Rap2b, Ras-related protein Rap-2, Mesocricetus auratus

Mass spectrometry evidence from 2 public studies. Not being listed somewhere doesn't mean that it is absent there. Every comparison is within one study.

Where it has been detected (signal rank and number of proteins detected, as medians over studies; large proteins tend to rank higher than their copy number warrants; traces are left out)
inferior colliculus; rank 1600 of 5000 (1 study)
BHK-21 cells; rank 3400 of 7000 (1 study)

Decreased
4 °C cold exposure vs 37 °C [hamster BHK-21 fibroblast cells]: 1.3× (n=4)